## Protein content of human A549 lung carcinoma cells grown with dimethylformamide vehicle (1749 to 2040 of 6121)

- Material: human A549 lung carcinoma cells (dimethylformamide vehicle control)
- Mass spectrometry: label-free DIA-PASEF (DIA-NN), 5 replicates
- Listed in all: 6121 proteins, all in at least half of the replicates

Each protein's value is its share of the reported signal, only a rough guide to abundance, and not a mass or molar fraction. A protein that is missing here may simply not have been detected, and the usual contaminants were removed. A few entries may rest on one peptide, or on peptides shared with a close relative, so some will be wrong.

rank	gene	abundance (ppm)	found in
1749	NUBP1	87	5/5
1750	MRPS27	86	5/5
1751	BCAM	86	5/5
1752	RAP2C	86	5/5
1753	MRPS22	86	5/5
1754	ILK	86	5/5
1755	NUP107	86	5/5
1756	CHCHD2	86	5/5
1757	NME3	86	5/5
1758	TNFAIP2	86	5/5
1759	FNTA	86	5/5
1760	SLC4A7	86	5/5
1761	GNPDA1	86	5/5
1762	FAM98B	86	5/5
1763	NDRG1	86	5/5
1764	ZYX	86	5/5
1765	RAE1	86	5/5
1766	AKR7A2	86	5/5
1767	SF3A2	86	5/5
1768	TSN	86	5/5
1769	STT3A	85	5/5
1770	COPS7B	85	5/5
1771	EMC3	85	5/5
1772	AFG2B	85	5/5
1773	BIN1	85	5/5
1774	LARP7	85	5/5
1775	SETD3	85	5/5
1776	FADS2	85	5/5
1777	PNPT1	85	5/5
1778	STK4	85	5/5
1779	PCK2	85	5/5
1780	NRDE2	85	5/5
1781	CYP4F11	85	5/5
1782	RAB1B	85	5/5
1783	TRIM21	85	5/5
1784	RRM2B	85	5/5
1785	FOCAD	84	5/5
1786	FKBP10	84	5/5
1787	TACC1	84	5/5
1788	GNS	84	5/5
1789	PURA	84	5/5
1790	NCBP1	84	5/5
1791	VWA8	84	5/5
1792	CLINT1	84	5/5
1793	MT-ND3	84	5/5
1794	LCLAT1	84	5/5
1795	HMOX2	84	5/5
1796	ATXN10	84	5/5
1797	DBT	84	5/5
1798	SLC7A1	83	5/5
1799	BCAS3	83	5/5
1800	ZC3HAV1	83	5/5
1801	NCAPH	83	5/5
1802	ATP6V1G1	83	5/5
1803	MESD	83	5/5
1804	EIF2D	83	5/5
1805	MED1	83	5/5
1806	TPM2	83	5/5
1807	GYG1	83	5/5
1808	RPL7L1	83	5/5
1809	NTHL1	83	5/5
1810	KPNA1	83	5/5
1811	TTI1	83	5/5
1812	G3BP2	83	5/5
1813	LSM14A	83	5/5
1814	TRMT10C	83	5/5
1815	CPSF7	83	5/5
1816	DNAJB4	83	5/5
1817	CTSL	83	5/5
1818	MPST	83	5/5
1819	CASP7	83	5/5
1820	USO1	82	5/5
1821	LPGAT1	82	5/5
1822	DDX19B	82	5/5
1823	CCS	82	5/5
1824	PRPF6	82	5/5
1825	ZNF185	82	5/5
1826	ILVBL	82	5/5
1827	NT5DC1	82	5/5
1828	GGT1	82	5/5
1829	PITPNA	82	5/5
1830	NAT10	82	5/5
1831	EMC7	82	5/5
1832	YBEY	82	5/5
1833	CDK5RAP3	82	5/5
1834	DDX19A	82	5/5
1835	TRIP10	82	5/5
1836	ACSL1	82	5/5
1837	MRPL17	82	5/5
1838	SUGT1	82	5/5
1839	CSNK2B	82	5/5
1840	EHMT2	82	5/5
1841	PQBP1	82	5/5
1842	COPS8	82	5/5
1843	DCTN1	81	5/5
1844	CRNKL1	81	5/5
1845	TUBA8	81	5/5
1846	IDI1	81	5/5
1847	HECTD3	81	5/5
1848	SPECC1	81	5/5
1849	DYNLL2	81	5/5
1850	PYURF	81	5/5
1851	NOC4L	81	5/5
1852	SDSL	81	5/5
1853	RBM10	81	5/5
1854	GOLM2	80	5/5
1855	RPRD2	80	5/5
1856	PPT1	80	5/5
1857	CDIPT	80	5/5
1858	COL5A1	80	3/5
1859	RBBP5	80	5/5
1860	SMC6	80	5/5
1861	DNAJC8	80	5/5
1862	GALK2	80	5/5
1863	ACOX1	80	5/5
1864	CDC16	80	5/5
1865	SNRNP40	80	5/5
1866	ACP2	79	5/5
1867	ECPAS	79	5/5
1868	PRKAR2A	79	5/5
1869	ANAPC7	79	5/5
1870	BCAS2	79	5/5
1871	SMC1A	79	5/5
1872	GGA2	79	5/5
1873	CNBP	79	5/5
1874	ANXA13	79	5/5
1875	WBP2	79	5/5
1876	NT5E	79	5/5
1877	CDC5L	79	5/5
1878	SNW1	79	5/5
1879	FHOD1	79	5/5
1880	EXOC5	79	5/5
1881	ANAPC1	79	5/5
1882	BPNT1	78	5/5
1883	ESYT2	78	5/5
1884	ZCCHC12	78	5/5
1885	FUNDC1	78	5/5
1886	PYCR1	78	5/5
1887	FKBP9	78	5/5
1888	MRPL1	78	5/5
1889	TRNT1	78	5/5
1890	CYP51A1	78	5/5
1891	PFDN1	78	5/5
1892	ELP3	78	5/5
1893	ISY1	78	5/5
1894	IRF2BP2	78	5/5
1895	COPE	78	5/5
1896	NMD3	78	5/5
1897	SLAIN2	78	5/5
1898	ITGA6	78	5/5
1899	CD59	78	5/5
1900	NDUFS5	78	5/5
1901	C8orf82	78	5/5
1902	NUDT16L1	77	5/5
1903	NUDT5	77	5/5
1904	GSK3B	77	5/5
1905	MARCHF5	77	5/5
1906	SEC61A1	77	5/5
1907	PPA2	77	5/5
1908	PDHX	77	5/5
1909	NOB1	77	5/5
1910	PITPNB	77	5/5
1911	PPP4R1	77	5/5
1912	PBXIP1	77	5/5
1913	NIP7	77	5/5
1914	ATP5PF	77	5/5
1915	AKT2	77	5/5
1916	DNAJC13	77	5/5
1917	ATP6V1E1	77	5/5
1918	CYSTM1	77	5/5
1919	IST1	77	5/5
1920	LSS	77	5/5
1921	GPX8	77	5/5
1922	DNAJA1	77	5/5
1923	SCAMP3	77	5/5
1924	UMPS	77	5/5
1925	SIRT3	77	5/5
1926	PFDN6	76	5/5
1927	CCNK	76	5/5
1928	ANAPC5	76	5/5
1929	ITGA2	76	5/5
1930	SNUPN	76	5/5
1931	EIF1AY	76	5/5
1932	TPD52	76	5/5
1933	PREP	76	5/5
1934	CUL2	76	5/5
1935	ATAD2	76	5/5
1936	CKMT1A	76	5/5
1937	CLNS1A	76	5/5
1938	NDUFA2	76	5/5
1939	DLAT	76	5/5
1940	KTN1	76	5/5
1941	KRAS	76	5/5
1942	PITRM1	76	5/5
1943	STK24	76	5/5
1944	DNAJC7	76	5/5
1945	TOMM34	76	5/5
1946	PLD1	75	5/5
1947	MTX2	75	5/5
1948	DNAJC9	75	5/5
1949	EIF2A	75	5/5
1950	MKKS	75	5/5
1951	SUN2	75	5/5
1952	TCOF1	75	5/5
1953	GFM1	75	5/5
1954	RBX1	75	5/5
1955	P3H3	75	5/5
1956	P3H4	75	5/5
1957	DDX31	75	5/5
1958	ZNF706	75	5/5
1959	MAPK3	75	5/5
1960	PTTG1IP	75	5/5
1961	NDUFB3	75	5/5
1962	LAS1L	75	5/5
1963	PDLIM7	75	5/5
1964	MRPS9	74	5/5
1965	PRKCA	74	5/5
1966	PDE12	74	5/5
1967	CHMP2B	74	5/5
1968	KSR1	74	5/5
1969	BRIX1	74	5/5
1970	RAB3GAP2	74	5/5
1971	TAF7	74	5/5
1972	VPS53	74	5/5
1973	ADI1	74	5/5
1974	PI4KA	74	5/5
1975	ARL1	74	5/5
1976	NUDT1	74	5/5
1977	GINS3	74	5/5
1978	HMG20A	74	5/5
1979	UQCRH	74	5/5
1980	SART3	74	5/5
1981	TNKS1BP1	74	5/5
1982	ATP5MK	74	5/5
1983	SELENBP1	74	5/5
1984	MYADM	74	5/5
1985	MRPS35	74	5/5
1986	UNC45A	74	5/5
1987	SH3BGRL3	74	5/5
1988	RRS1	74	5/5
1989	PNPLA6	74	5/5
1990	TIMM23	73	5/5
1991	CPNE2	73	5/5
1992	POLD2	73	5/5
1993	BAG2	73	5/5
1994	DDAH2	73	5/5
1995	DDX55	73	5/5
1996	COQ9	73	5/5
1997	SLC27A2	73	5/5
1998	THOC2	73	5/5
1999	NELFB	73	5/5
2000	GNE	73	5/5
2001	SLC4A1AP	73	5/5
2002	CSDE1	73	5/5
2003	OTUD6B	73	5/5
2004	NAGLU	73	5/5
2005	KPNA3	73	5/5
2006	WDR18	73	5/5
2007	ACOT13	73	5/5
2008	PPP4R3A	73	5/5
2009	SNX12	73	5/5
2010	EPB41L2	73	5/5
2011	TRIM16	72	5/5
2012	ABI2	72	5/5
2013	CNTNAP3	72	5/5
2014	GLG1	72	5/5
2015	FLOT2	72	5/5
2016	NOSIP	72	5/5
2017	DLG1	72	5/5
2018	PPP1CC	72	5/5
2019	SERPINB6	72	5/5
2020	MMAB	72	5/5
2021	CMBL	72	5/5
2022	NDRG3	72	5/5
2023	ORC4	72	5/5
2024	GTPBP10	72	5/5
2025	PDAP1	72	5/5
2026	SPCS3	72	5/5
2027	KIFBP	72	5/5
2028	PTPN11	72	5/5
2029	PTBP2	72	5/5
2030	MYO15A	72	5/5
2031	ALAD	71	5/5
2032	F5H5P2	71	5/5
2033	MPRIP	71	5/5
2034	SQSTM1	71	5/5
2035	SKIC8	71	5/5
2036	MEMO1	71	5/5
2037	SUPT4H1	71	5/5
2038	CUL3	71	5/5
2039	C17orf75	71	5/5
2040	RBM12	71	5/5